## Arabidopsis thaliana At1g02370 Pentatricopeptide repeat-containing protein At1g02370, mitochondrial

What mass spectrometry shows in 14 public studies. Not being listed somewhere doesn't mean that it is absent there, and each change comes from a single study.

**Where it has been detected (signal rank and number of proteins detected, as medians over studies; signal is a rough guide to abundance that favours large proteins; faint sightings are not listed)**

• root [no. 2800 of 7100 (4 studies, 1900 to 3200)]
• cell suspension culture [no. 3100 of 4800 (1 study)]
• seed [no. 4000 of 7800 (1 study)]
• seedling [no. 4200 of 6100 (2 studies, 3700 to 4700)]
• whole plant [no. 7200 of 10000 (1 study)]

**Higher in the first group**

• ciaf1-1 mutant vs wild type Col-0, in leaves of mature rosette of Arabidopsis thaliana: 1.5-fold (n=2)
• imbibed (48 h) vs after-ripened seeds, monosomal fraction, in seeds of Arabidopsis thaliana accession Cvi-0: 2.2-fold (n=3)
• Cvi-0 vs Col-0, imbibed seeds, monosomal fraction, in seeds of Arabidopsis thaliana accession Cvi-0 vs seeds of Arabidopsis thaliana accession Col-0: 2.3-fold (n=3)
• snap33-1 mutant vs wild type, in 12-day-old Arabidopsis thaliana seedlings: 12-fold (n=3)
• lon1-1 mutant vs wild type Col-0, in 8-day-old dark-grown seedlings of Arabidopsis thaliana: 2.6-fold (n=3)

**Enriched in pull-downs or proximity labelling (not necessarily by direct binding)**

• mtIF3-HA pull-down vs wild-type control pull-down, in anti-HA pull-downs from mitochondria purified from Arabidopsis thaliana: 5-fold (n=2)
• mRACE pull-down of MTF-labelled mitochondria vs wild-type negative control, root cultures, in mRACE affinity purifications from Arabidopsis thaliana root cultures: 2.5-fold (n=3)